# Chlamydomonas reinhardtii DXS1 1-deoxy-D-xylulose 5-phosphate synthase, chloroplast precursor___(1 of 1) 2.2.1.7 - 1-deoxy-D-xylulose-5-phosphate synthase / DXP-synthase [Cre07.g356350.t1.1]

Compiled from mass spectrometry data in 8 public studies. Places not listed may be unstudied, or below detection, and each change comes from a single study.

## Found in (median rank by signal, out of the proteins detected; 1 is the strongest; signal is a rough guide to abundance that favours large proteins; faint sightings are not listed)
cultured cells: rank 360 of 2000 (7 studies, 140 to 710)

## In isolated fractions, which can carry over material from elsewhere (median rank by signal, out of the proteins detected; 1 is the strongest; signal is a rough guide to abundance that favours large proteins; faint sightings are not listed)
cultured cells, thylakoid membranes: rank 200 of 1300 (1 study)

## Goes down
Chlamydomonas reinhardtii cells grown photoautotrophically in TP medium (strains CC-124, CC-125 and CC-4375 IFT46::YFP) | high light for 24 h vs normal light | 1.6× (n=12)